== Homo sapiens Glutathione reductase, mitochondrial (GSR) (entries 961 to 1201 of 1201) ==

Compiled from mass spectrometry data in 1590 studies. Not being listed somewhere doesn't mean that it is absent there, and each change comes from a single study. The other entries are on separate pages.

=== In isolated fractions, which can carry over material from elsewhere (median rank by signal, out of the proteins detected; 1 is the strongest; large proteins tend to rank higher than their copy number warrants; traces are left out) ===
* HCT116 cells, nucleus [rank 690 of 4100 (2 studies, 520 to 870)]
* amniotic fluid, extracellular vesicles [rank 710 of 4100 (2 studies, 650 to 770)]
* bone marrow mesenchymal stromal cells, culture medium [rank 490 of 1900 (1 study)]
* SUIT-2 cells, culture medium [rank 490 of 1900 (1 study)]
* MIA PaCa-2 cells, culture medium [rank 570 of 2500 (3 studies, 330 to 590)]
* HEK293 cells, soluble fraction [rank 750 of 4300 (1 study)]
* HEK293T cells, mitochondria [rank 600 of 2800 (1 study)]
* dental pulp stem cells, culture medium [rank 570 of 2300 (1 study)]
* stem cells from human exfoliated deciduous teeth, culture medium [rank 550 of 2100 (1 study)]
* retinal pigment epithelium, mitochondria-enriched fraction [rank 770 of 4100 (1 study)]
* brain, sarkosyl-insoluble fraction [rank 610 of 2500 (1 study)]
* MCF10A cells, extracellular vesicles [rank 560 of 2100 (1 study)]
* HEK293 cells, mitochondria [rank 660 of 2900 (7 studies, 480 to 1100)]
* RPE1 cells, DNA-protein cross-links [rank 580 of 2200 (1 study)]
* K562 cells, mitochondria soluble fraction [rank 580 of 2200 (1 study)]
* white matter, extracellular vesicles [rank 750 of 3500 (1 study)]
* hippocampus, lysis buffer extract [rank 840 of 4300 (1 study)]
* engineered vascular tissue, ECM-enriched extract (guanidine) [rank 1100 of 7800 (1 study)]
* cerebral cortex, synaptoneurosomes [rank 950 of 5400 (1 study)]
* seminal plasma, extracellular vesicles [rank 620 of 2200 (1 study)]
* glomerulus, cellular fraction [rank 630 of 2300 (1 study)]
* 16HBE14o- cells, microvesicles [rank 810 of 3800 (1 study)]
* HD-MB03 cells, nucleus [rank 620 of 2200 (1 study)]
* kidney organoids, extracellular matrix [rank 790 of 3500 (1 study)]
* kidney organoids, cellular fraction [rank 850 of 4100 (1 study)]
* MDA-MB-231 cells, culture medium [rank 710 of 2800 (2 studies, 560 to 850)]
* liver, RIPA-soluble fraction [rank 650 of 2200 (1 study)]
* MDA-MB-231 cells, cytosol [rank 890 of 4200 (1 study)]
* pancreatic stellate cells, culture medium [rank 630 of 2100 (1 study)]
* lung, soluble fraction [rank 660 of 2300 (1 study)]
* Man-13 embryonic stem cells, culture medium [rank 670 of 2300 (1 study)]
* virions (Human betaherpesvirus 5 with Homo sapiens) [rank 740 of 2800 (1 study)]
* C-33 A cells, cytoplasm [rank 680 of 2300 (1 study)]
* SH-SY5Y cells, mitochondria [rank 780 of 3000 (1 study)]
* BEAS-2B cells, cytoplasm [rank 900 of 3800 (1 study)]
* NCI-H358 tumoroids, extracellular matrix extract [rank 740 of 2500 (1 study)]
* 16HBE14o- cells, microvesicles (Homo sapiens with Mycobacteroides abscessus) [rank 1000 of 4500 (1 study)]
* hippocampus, RIPA buffer extract [rank 990 of 4200 (1 study)]
* Expi293F cells, extracellular vesicles [rank 850 of 2900 (1 study)]
* retina, RIPA buffer extract [rank 1100 of 4600 (1 study)]
* angular gyrus, Sarkosyl-soluble fraction [rank 1100 of 4000 (1 study)]
* LAPC-4 cells, extracellular vesicles [rank 1400 of 5600 (1 study)]

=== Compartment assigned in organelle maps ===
* cytosol [U2OS cells, SGBS adipocytes, SGBS preadipocytes, HaCaT cells, CFBE41o- cells, A549 cells]
* mitochondrion [MRC-5 cells, fibroblasts, HEK293 cells]

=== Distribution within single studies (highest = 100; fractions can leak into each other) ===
* prostate cancer cell lines 100, liver cancer cell lines 69, autonomic ganglia cancer cell lines 59, kidney cancer cell lines 58, down to thyroid cancer cells 23
* MCF7 cells 100, LCC2 cells 83, SK-BR-3 cells 75, HCC1954 cells 67, down to HCC1937 cells 45
* HCC1419 cells 100, CAL-51 cells 72, MCF7 cells 59, HCC38 cells 39, down to SUM149PT cells 24
* SUM185PE cells 100, MDA-MB-453 cells 82, MDA-MB-468 cells 64, HCC1599 cells 64, down to BT-549 cells 52
* Kupffer cells 100, hepatocytes 46, liver sinusoidal endothelial cells 29, hepatic stellate cells 26
* Caki-2 cells 100, A-498 cells 91, ACHN cells 18, ECRF24 cells 9, down to Caki-1 cells 7
* RS4;11 cells 100, PL-21 cells 97, MOLM-13 cells 83, U-937 cells 76, down to MV4-11 cells 22
* SK-MEL-3 cells 100, SK-MEL-1 cells 92, SH-4 cells 81, G-361 cells 78, down to RPMI-7951 cells 42
* TALL-104 cells 100, ALL-SIL cells 79, MOLT-3 cells 78, MN-60 cells 76, down to REH cells 43
* COR-L24 cells 100, SU.86.86 cells 44, TT cells 42, KYSE-270 cells 28
* AsPC-1 cells 100, Hs 766T cells 66, MIA PaCa-2 cells 28, PL45 cells 19
* NUGC cells 100, MKN cells 22, HFE cells 8
* fractions of trophectoderm stem cells: extracellular vesicles 100, whole 86, nanovesicles 13
* CAL-33 cells 100, Jurkat cells 93, SK-N-AS cells 91, HEK293T cells 35
* HCT116 cells 100, U2OS cells 49, RPE1 cells 40, HEK293T cells 31
* Huh7 cells 100, PLC/PRF/5 cells 94, HepG2 cells 93, HuH-1 cells 80, down to SNU-182 cells 10
* NCI-H2030 cells 100, K562 cells 68, A431 cells 59, MCF7 cells 52, down to BLM cells 9
* lung cancer cell lines culture medium 100, colorectal cancer cell lines culture medium 83, cancer-associated fibroblasts culture medium 60, pancreatic cancer cell lines culture medium 47
* AsPC-1 cells 100, HPAC cells 81, Panc 10.05 cells 59, MIA PaCa-2 cells 53, down to SW1990 cells 33
* HepG2 cells 100, LNCaP cells 71, A549 cells 57, K562 cells 56, down to U2OS cells 15
* NCI-H1437 cells culture medium 100, NCI-H1975 cells culture medium 33, NCI-H23 cells culture medium 21
* NLF cells 100, NBL-S cells 83, SH-SY5Y cells 49
* fractions of blood plasma: depleted of abundant proteins 100, extracellular vesicles 26, whole 18
* pancreatic stellate cells 100, PANC-1 and stellate cell co-culture 50, PANC-1 cells 40
* pancreatic stellate cells 100, PANC-1 and stellate cell co-culture 51, PANC-1 cells 50
* JHOC-5 cells 100, IGROV1 cells 87, SK-OV-3 cells 47, CaOV3 cells 38, down to ES-2 cells 13
* fractions of neural stem cells: cytosol 100, whole 87, nucleus 12
* fractions of aorta: heparin cation exchange peak 100, whole extract 31, anion exchange late peak 21
* fractions of MDA-MB-231 cells: large extracellular vesicles 100, motile vesicles 96, blebbisomes 77, small extracellular vesicles 28

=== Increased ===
* 22Rv1 prostate cancer cells vs benign RWPE-1 cells, both in MEM — human 22Rv1 prostate cancer cells vs human RWPE-1 benign prostate epithelial cells — 3.4x (n=3)
* thalidomide-degrader-resistant vs parental — human A1847 ovarian cancer cells — 1.6x (n=4)
* auranofin vs untreated control — human A375 melanoma cells — 1.9x (n=3)
* riboflavin-deficient vs 1 µM riboflavin medium, 96 h — human A375 melanoma cells — 1.9x (n=5)
* riboflavin-deficient vs 1 µM riboflavin medium, 144 h — human A375 melanoma cells — 1.9x (n=5)
* actinomycin D + nutlin-3a vs untreated — human A549 lung carcinoma cells (lysate) — 1.5x (n=3)
* 24 h after induction vs uninduced, both DMSO vehicle — chromatin fraction of human BLaER1 cells — 1.6x (n=3)
* activated platelet-rich plasma vs platelet-poor plasma — blood plasma fractions of elderly patients after depletion of abundant proteins — 2.5x (n=32)
* SARS-CoV-2 infection (24 h) vs mock — human Calu-3 cells — 1.7x (n=3)
* hESC-macrophage engraftment vs no macrophages, day 3 — engineered cardiac microtissues from human embryonic stem cell-derived cardiomyocytes and fibroblasts — 1.5x (n=7)
* TWS119 (7 µmol/L) vs DMSO — chronically stimulated human primary CD8+ T cells expanded in culture — 1.7x (n=3)
* day 120 vs day 0 of differentiation — human cerebral organoids derived from stem cells — 1.4x (n=4)
* 0.1% blood spike-in vs no blood — cerebrospinal fluid from human donors — 10x (n=4)
* PCM554 vs control — human colon cancer epithelial cells in culture — 1.6x (n=3)
* cortical organoids (IDMA medium) vs undifferentiated iPSCs — 10-week cortical organoids differentiated from human induced pluripotent stem cells vs human induced pluripotent stem cells (UCLiOO017-A-1 line) — 1.9x (n=3)
* covalent PIN1 inhibitor CL41 vs DMSO — cultured human cells — 1.6x (n=2)
* covalent PIN1 inhibitor CL71 vs DMSO — cultured human cells — 1.7x (n=2)
* covalent PIN1 inhibitor CL74 vs DMSO — cultured human cells — 1.7x (n=2)
* STM METTL3 inhibitor vs DMSO — secreted proteins in conditioned medium of cultured human cells — 1.4x (n=4)
* conversion into adipocyte-like cells vs non-converted fibroblasts — normal human dermal fibroblasts cultured in vitro — 1.6x (n=6)
* 60 days of differentiation vs undifferentiated stem cells — human neocortex-derived neuroepithelial stem cell cultures — 1.7x (n=3)
* 90 days of differentiation vs undifferentiated stem cells — human neocortex-derived neuroepithelial stem cell cultures — 1.8x (n=3)
* 3D bioreactor vs 2D plate culture, exomeres — conditioned medium of human DiFi colorectal cancer cells — 2.8x (n=3)
* 3D bioreactor vs 2D plate culture, supermeres — conditioned medium of human DiFi colorectal cancer cells — 2.3x (n=3)
* Barrett's esophagus vs normal esophagus — esophageal biopsies from humans — 1.6x (n=5)
* gefitinib-resistant HCC827/GR vs parental HCC827 — human HCC827 lung adenocarcinoma cells — 1.6x (n=3)
* auranofin vs untreated control — human HCT116 colorectal carcinoma cells — 1.8x (n=3)
* 10-fold excess cysteine vs complete medium (24 h) — human HEK293T cells — 1.5x (n=4)
* MG132 vs DMSO in cysteine-free medium — human HEK293T cells — 2x (n=4)
* MLN4924 vs DMSO in cysteine-free medium — human HEK293T cells — 2.4x (n=4)
* 10 µM tebufenpyrad vs DMSO solvent control, 24 h — culture medium of differentiated human HepaRG cells — 2x (n=3)
* middle-dose deoxynivalenol vs DMSO vehicle — differentiated human HepaRG hepatocyte-like cells — 2.3x (n=4)
* high-dose deoxynivalenol vs DMSO vehicle — differentiated human HepaRG hepatocyte-like cells — 2.3x (n=4)
* day 12 of HC3X differentiation vs day 0 undifferentiated — human induced pluripotent stem cells undergoing hepatogenic differentiation — 4.1x (n=4)
* day 20 of HC3X differentiation vs day 0 undifferentiated — human induced pluripotent stem cells undergoing hepatogenic differentiation — 3.3x (n=4)
* HNF4A SUMO consensus motif mutant (K365R, D367A) vs wild type, at day 9 — hepatic progenitor cells (day 9 of differentiation) derived from human embryonic stem cells — 1.6x (n=4)
* sodium butyrate plus IL-5 (5 days) vs undifferentiated — human HL-60 clone 15 cells — 1.6x (n=4)
* RSL3 vs vehicle (DMSO) — human HT-1080 fibrosarcoma cells — 1.4x (n=3)
* 25 µM mitragynine (24 h) vs DMSO vehicle — human HT-29 colorectal adenocarcinoma cells — 2.4x (n=5)
* Inflachromene (5 days) vs untreated — proliferative early-passage human IMR90 lung fibroblasts — 2.7x (n=3)
* serum starvation (0.01% FBS, 1 day) vs complete medium — proliferative early-passage human IMR90 lung fibroblasts — 1.9x (n=3)
* induced hepatocytes vs iPSCs, both control — induced hepatocytes differentiated from human iPSCs in culture vs human induced pluripotent stem cells — 3.3x (n=5)
* day 60 vs day 5 of maturation, wild type — human iPSC-derived cardiomyocytes — 2.6x (n=3)
* day 60 vs day 5 of maturation, cTnC D65A mutant — human iPSC-derived cardiomyocytes — 2.6x (n=3)
* apical-out suspension culture vs Matrigel culture, both in differentiation medium for 6 days — human jejunal enteroids derived from adult stem cells — 2.2x (n=4)
* ATP6V1E1 knockdown vs non-targeting control — lysosomes isolated by Lyso-IP from human K562 CRISPRi cells (total lysosomal extract) — 1.4x (n=3)
* differentiation day 1 (24 h) vs proliferating myoblasts (day -1) — immortalized human KM155C25 skeletal muscle satellite cells — 1.4x (n=3)
* differentiation day 2 (48 h) vs proliferating myoblasts (day -1) — immortalized human KM155C25 skeletal muscle satellite cells — 1.4x (n=3)
* severe alcohol-related hepatitis vs healthy liver — RIPA-soluble protein fraction of human liver tissue — 1.9x (n=11)
* alcohol-related cirrhosis vs healthy liver — RIPA-soluble protein fraction of human liver tissue — 1.6x (n=11)
* severe alcohol-related hepatitis vs healthy liver — RIPA-insoluble protein fraction of human liver tissue — 1.7x (n=11)
* LNCaP prostate cancer cells vs benign RWPE-1 cells, both in MEM — human LNCaP prostate cancer cells vs human RWPE-1 benign prostate epithelial cells — 3.1x (n=3)
* 10 nM R1881 vs ethanol vehicle — human LNCaP cells grown in charcoal-stripped serum medium — 1.8x (n=3)
* idiopathic pulmonary fibrosis vs non-ILD control — insoluble ECM fraction of human lung tissue — 5.1x (n=5)
* long-term estrogen-deprived (LTED) vs parental, both serum-starved and unstimulated — human MCF7 breast cancer cells — 1.6x (n=3)
* tamoxifen-resistant (TAMR) vs parental, both serum-starved and unstimulated — human MCF7 breast cancer cells — 2x (n=3)
* long-term estrogen-deprived (LTED) cells in their own estrogen-free medium vs parental cells in normal medium — human MCF7 breast cancer cells — 1.6x (n=3)
* tamoxifen-resistant (TAMR) cells with 4-hydroxytamoxifen vs parental cells in normal medium — human MCF7 breast cancer cells — 1.8x (n=3)
* long-term estrogen deprivation vs parental regular medium — human MCF7 breast cancer cells — 1.6x (n=3)
* palbociclib (7 days) vs DMSO, in serum-containing medium — human MDA-MB-231 breast cancer cells — 1.3x (n=2)
* radioresistant vs parental (radiosensitive) — human MDA-MB-231 triple-negative breast cancer cells — 1.8x (n=3)
* CPYPP (10 µM, 24 h) vs untreated — human MDA-MB-435 cells — 1.6x (n=2)
* CAF-induced MDSC vs immature dendritic cells — monocyte-derived myeloid cells from healthy human blood donors — 1.5x (n=3)
* radioresistant OE33R vs parental radiosensitive OE33P — human OE33 oesophageal adenocarcinoma cells — 2x (n=4)
* RMC-7977 (24 h) vs DMSO — human PANC-1 pancreatic cancer cells — 1.8x (n=3)
* RMC-7977 (168 h) vs DMSO — human PANC-1 pancreatic cancer cells — 2.1x (n=3)
* day 59 duct-like organoids vs day 13 pancreatic progenitors — pancreatic cells differentiated in vitro from human embryonic stem cell line HUES8 — 1.7x (n=3)
* 5 uM brequinar (7 days) vs DMSO — human PaTu-8902 pancreatic cancer cells — 1.9x (n=3)
* differentiated vs undifferentiated, wild type — human SH-SY5Y neuroblastoma cells — 2.3x (n=3)
* differentiation for 10 days vs undifferentiated, wild type — human SH-SY5Y neuroblastoma cells — 2.1x (n=3)
* abrocitinib 4 weeks vs before treatment, lesional skin — skin tape strips from adults with moderate-to-severe atopic dermatitis, abrocitinib arm — 1.6x (n=11)
* Sjögren's syndrome dry eye vs healthy subjects — tear fluid collected on Schirmer strips from human adults — 2.6x (n=6)
* early-onset Alzheimer's disease vs age-matched cognitively unimpaired younger controls — post-mortem middle temporal lobe grey matter from human donors — 1.6x (n=11)
* Sertoli cell only syndrome vs obstructive azoospermia with normal spermatogenesis — formalin-fixed paraffin-embedded testis biopsies from men with azoospermia — 1.5x (n=9)
* TNF plus cycloheximide (24 h) vs before treatment — culture supernatant of human THP-1 cells — 1.7x (n=4)
* PMA-differentiated M0 macrophages vs undifferentiated THP-1 monocytes — PMA-differentiated human THP-1 macrophages vs human THP-1 cells — 1.8x (n=3)
* reconditioning with whole blood vs decellularized — tissue-engineered human veins — 2.7x (n=15)

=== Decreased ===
* osteogenic induction for 14 days vs growth medium (day 0), mock control cells — human ASC/TERT1 adipose-derived mesenchymal stem cells carrying an empty vector — 1.7x (n=3)
* EBV infection (2 days) vs uninfected — primary B cells isolated from human peripheral blood and cultured — 1.6x (n=3)
* EBV infection (4 days) vs uninfected — primary B cells isolated from human peripheral blood and cultured — 2.5x (n=3)
* EBV infection (7 days) vs uninfected — primary B cells isolated from human peripheral blood and cultured — 2.5x (n=3)
* EBV infection (14 days) vs uninfected — primary B cells isolated from human peripheral blood and cultured — 2.7x (n=3)
* EBV infection (28 days) vs uninfected — primary B cells isolated from human peripheral blood and cultured — 2.8x (n=3)
* non-CKD early atherosclerosis vs healthy — CD14+ monocytes isolated from peripheral blood of adults — 1.7x (n=17)
* 96 h after BCR stimulation vs before stimulation — primary chronic lymphocytic leukemia B cells from peripheral blood of patients, cultured ex vivo — 1.7x (n=6)
* colorectal cancer vs adenoma — colorectal carcinoma tissue vs colorectal adenoma tissue — 1.5x (n=30)
* embryoid bodies vs iPSCs — embryoid bodies differentiated from human hi12 iPSCs vs human hi12 induced pluripotent stem cells — 1.5x (n=3)
* toxic epidermal necrolysis vs healthy skin — pan-cytokeratin-positive keratinocytes laser-microdissected from FFPE skin biopsies of people — 1.7x (n=5)
* CSC-enriched spheroids in serum-free 3D culture vs adherent parental cells in serum-containing medium — human HCT116 colorectal cancer cells — 2.2x (n=3)
* 10 µM tebufenpyrad vs DMSO, 24 h — differentiated human HepaRG liver cells — 1.6x (n=3)
* MG132 (from 2 h after infection) vs no MG132, in vaccinia virus infection at 12 h — human HFFF-TERT fibroblasts — 1.3x (n=3)
* day 1 vs day 0 of neuronal differentiation — H9 human embryonic stem cells differentiating into induced neurons by NGN2 induction — 1.3x (n=2)
* day 2 vs day 0 of neuronal differentiation — H9 human embryonic stem cells differentiating into induced neurons by NGN2 induction — 1.4x (n=2)
* day 4 vs day 0 of neuronal differentiation — H9 human embryonic stem cells differentiating into induced neurons by NGN2 induction — 1.5x (n=2)
* day 6 vs day 0 of neuronal differentiation — H9 human embryonic stem cells differentiating into induced neurons by NGN2 induction — 1.6x (n=2); this study has 3 more such comparisons
* lesional psoriasis skin vs healthy control skin — laser-microdissected inner epidermis (excluding stratum corneum) of human skin biopsies — 1.6x (n=8)
* passage 0 vs day 17 of differentiation — human induced pluripotent stem cells differentiated into keratinocytes in culture — 1.6x (n=5)
* day 5 vs day 0 of doxycycline-induced NGN3 differentiation — human NGN3-inducible iPSC-derived neurons (NGN3m line) differentiated in culture — 1.9x (n=3)
* day 5 vs day 3 of doxycycline-induced NGN3 differentiation — human NGN3-inducible iPSC-derived neurons (NGN3m line) differentiated in culture — 1.7x (n=3)
* day 4 of differentiation vs day 0 iPSCs — human Ff-I01 iPSCs differentiated into hepatocyte-like cells in 2D culture — 1.5x (n=2)
* day 7 of differentiation vs day 0 iPSCs — human Ff-I01 iPSCs differentiated into hepatocyte-like cells in 2D culture — 1.6x (n=3)
* day 9 of differentiation vs day 0 iPSCs — human Ff-I01 iPSCs differentiated into hepatocyte-like cells in 2D culture — 1.4x (n=3)
* chronic BRAF-inhibitor resistant vs parental, both DMSO-treated — human K029A melanoma cells — 2.3x (n=3)
* day 15 of differentiation vs day 0, wild type — human LUHMES cells differentiated towards neurons in culture — 1.6x (n=3)
* large cell neuroendocrine carcinoma vs adenocarcinoma — early-stage non-small cell lung cancer tumours — 1.3x (n=10)
* TGF-β1 (10 days) vs untreated — human MCF10A cells — 1.5x (n=2)
* formalin-fixed paraffin-embedded vs fresh frozen preservation — WHO grade I meningioma tumour tissue from patients — 1.6x (n=8)
* signet ring carcinoma cells vs non-cancerous epithelial cells — laser-microdissected cells from formalin-fixed prostate tissue of a patient with signet ring cell carcinoma — 3.2x (n=3)
* 7 days after wounding vs 1 day after wounding — full-thickness skin biopsies from leg wounds of healthy older adults — 1.5x (n=14)
* MZ1-resistant vs parental — human SUM159 breast cancer cells — 1.6x (n=4)
* M1 polarisation (IFN-γ and LPS) vs unpolarised M0 — serum-free conditioned medium from PMA-differentiated human THP-1 macrophages — 1.9x (n=3)
* TNF plus Smac mimetic plus IDN-6556 (7 h) vs untreated — culture supernatant of human U937 cells — 2.2x (n=4)
* IDN-6556 added to TNF plus Smac mimetic (7 h) — culture supernatant of human U937 cells — 2.1x (n=4)
* DON vs untreated — human U937 promonocytic cells — 1.4x (n=3)

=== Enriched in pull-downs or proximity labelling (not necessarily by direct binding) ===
* sHA1 pull-down vs biotin alone — pull-downs with NeutrAvidin beads from lysates of human bone marrow stromal cells — 2.1x (n=5)
* 6psHA pull-down vs biotin alone — pull-downs with NeutrAvidin beads from lysates of human bone marrow stromal cells — 2.6x (n=5)
* ppsHA pull-down vs biotin alone — pull-downs with NeutrAvidin beads from lysates of human bone marrow stromal cells — 2.4x (n=5)
* nanoparticle set A enrichment vs no nanoparticles — human cerebrospinal fluid peptides in the flow-through of mixed-mode anion exchange glycopeptide enrichment — quantified only in Nanoparticle A (n=2)
* APEX-KCNK3 pull-down vs YFP or empty-vector control — streptavidin pull-downs of biotinylated proteins from human cells expressing APEX constructs — quantified only in APEX-KCNK3 (n=3)
* RBM42-APEX2 pull-down vs parental control without APEX2, untreated — streptavidin pull-downs of biotinylated nuclear proteins from human HCT116 cells — 15x (n=3)
* RBM42-APEX2 pull-down vs parental control without APEX2, both etoposide-treated — streptavidin pull-downs of biotinylated nuclear proteins from human HCT116 cells — 16x (n=3)
* HUWE1 pull-down vs IgG control, HUWE1-WT cells — immunoprecipitates from human HCT116 cells with the wild-type HUWE1 cysteine re-introduced at the endogenous locus — quantified only in WT HUWE1 IP (n=3)
* MTS-APEX2 labelling pull-down vs negative control — streptavidin pull-downs of biotin-labelled proteins from human HEK293 cells expressing mitochondrial matrix-targeted APEX2 — quantified only in MTS-APEX2 (n=3)
* RAB5C-SAMM50 split-TurboID vs SAMM50 C-terminal half alone, both with Twinkle K319E expression — streptavidin pull-downs of biotinylated proteins from human HEK293 cells expressing split-TurboID constructs — quantified only in RAB5C-SAMM50 split (n=4)
* GlcNAz labeling vs no GlcNAz — GlcNAz click-chemistry pull-downs from human HEK293T cells — 5.6x (n=3)
* NUDT5-3xFlag pull-down vs untagged control pull-down — anti-FLAG pull-downs from human HEK293T cells — 2.1x (n=3, technical repeats)
* PRICKLE2 miniTurboID vs miniTurboID alone — streptavidin pull-downs of biotinylated proteins from human HEK293 T-REx cells expressing miniTurboID-V5 — 3x (n=5)
* BRG1 immunoprecipitation vs IgG control — nuclear extracts of human embryonic stem cell-derived retinal pigmented epithelium (hES-RPE) cells — quantified only in BRG1 IP (n=3)
* NEK5-BioID pull-down vs empty-vector BioID — streptavidin pull-downs of biotinylated proteins from human MCF-10A breast epithelial cells stably expressing BioID fusions — quantified only in NEK5-BioID (n=3)
* DDR1 pY484 phosphopeptide pull-down vs blocked beads — pull-downs from a mixed lysate of human Jurkat, MCF-7, MV4-11 and SK-N-BE2 cells — 2.3x (n=14, technical repeats)
* 3D spheres enriched for cancer stem cells vs adherent 2D culture — primary high-grade serous ovarian cancer cells derived from patient ascites and cultured ex vivo — 1.9x (n=10)
* Env BioID vs negative control — BioID proximity-labelled proteins from human T-REx HEK293 cells — 6.7x (n=4)
* NS2A BioID vs negative control — BioID proximity-labelled proteins from human T-REx HEK293 cells — 15x (n=3)
* NS4A BioID vs negative control — BioID proximity-labelled proteins from human T-REx HEK293 cells — 6x (n=4)
* NS4B BioID vs negative control — BioID proximity-labelled proteins from human T-REx HEK293 cells — 13x (n=4)
* TRF2 ChIP vs IgG ChIP — anti-telomere-factor ChIP pull-downs of crosslinked chromatin from human U2OS cells — quantified only in TRF2 ChIP (n=4)
* biotin-labelled surface pull-down vs no-biotin control — surface-biotinylated proteins from human U-87 MG glioblastoma cells — quantified only in U87 biotin (n=3)

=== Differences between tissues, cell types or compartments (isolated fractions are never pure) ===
* late vs early endosomes, infected without amphotericin B — Homo sapiens A549 cells — 1.9x higher (n=3)
* primary adipocytes vs stromal vascular fraction — Homo sapiens — 2x lower (n=7)
* heparin cation exchange peak vs protein extract — guanidine-HCl extracts of thoracic aortic aneurysm tissue from patients — 3x higher (n=4)
* density fraction 4 (endo-lysosomal-enriched EVs) vs fraction 1 (plasma membrane-enriched EVs) — extracellular vesicles isolated by density gradient from postmortem brain tissue of individuals with Alzheimer's disease — 2.2x lower (n=8)
* immune-enriched vs tumor-enriched cellular neighborhood — archival FFPE triple-negative breast cancer tissue, laser-microdissected cellular neighborhoods — 4.4x higher (n=4)
* CAF secretome vs colorectal cancer cell secretome — Homo sapiens culture medium — 1.4x lower (n=9)
* MAIT cells vs non-MAIT CD3+ T cells — FACS-sorted T cell populations from peripheral blood of healthy adult volunteers — 1.7x higher (n=3)
* MAIT cells vs non-MAIT CD8+ T cells — FACS-sorted T cell populations from peripheral blood of healthy adult volunteers — 1.9x higher (n=3)
* nucleus vs cytosol, resting cells — Homo sapiens CD4+ T cells — 3.2x lower (n=3)
* membrane/organelle fraction vs cytosol, resting cells — Homo sapiens CD4+ T cells — 2.2x lower (n=3)
* isolated cerebral vessels vs bulk cortical tissue — cortical brain tissue of healthy adult humans — 3.1x lower (n=4)
* nucleus vs cytoplasm in mock-infected cells — Homo sapiens cultured cells — 15x lower (n=4)
* cultured fibroblasts vs cultured keratinocytes — Homo sapiens — 2.5x higher (n=5)
* exomeres vs extracellular vesicle pellet, 2D culture — conditioned medium of human DiFi colorectal cancer cells — 26x higher (n=3)
* supermeres vs extracellular vesicle pellet, 2D culture — conditioned medium of human DiFi colorectal cancer cells — 34x higher (n=3)
* exomeres vs extracellular vesicle pellet, 3D culture — conditioned medium of human DiFi colorectal cancer cells — 2.9x higher (n=3)
* supermeres vs extracellular vesicle pellet, 3D culture — conditioned medium of human DiFi colorectal cancer cells — 2.5x higher (n=3)
* immortalized HCMEC/D3 cells vs primary HBMVEC — Homo sapiens — 1.8x lower (n=3)
* nuclear fraction vs cytoplasmic fraction — Homo sapiens HEK293F cells — 6x lower (n=4)
* microsomes vs cell lysate — human HEK293T cells expressing cleavable epitope-tagged SEC61b — 1.4x lower (n=3)
* HepG2 cells vs PH5CH hepatocytes — Homo sapiens — 3.8x higher (n=3)
* Huh-7 Lunet hepatoma cells vs HEK293 cells — Homo sapiens — 4x higher (n=4)
* low-density vs normal-density neutrophils, both after surgery — Homo sapiens — 1.9x lower (n=4)
* MCF-7 vs HEK293 cells — Homo sapiens — 1.5x higher (n=3)
* MoVes vs small EVs — extracellular vesicles from human MDA-MB-231 breast cancer cells — 3.5x higher (n=3)
* nucleus vs whole cell input — human neural stem cells — 5.9x lower (n=4)
* nucleus vs cytosol — human neural stem cells — 6.8x lower (n=4)
* tumor cell compartment vs stroma compartment, primary tumor — Homo sapiens — 3.4x higher (n=12)
* extruded nanovesicles vs whole cell lysate — Homo sapiens trophectoderm stem cells — 8.1x lower (n=5)

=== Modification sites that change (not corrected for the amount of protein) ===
* S178 phosphorylation (P00390): GLP-1 (100 nM) vs buffer with 10 mM glucose — human pancreatic islets from an organ donor — 8.4x higher (n=4)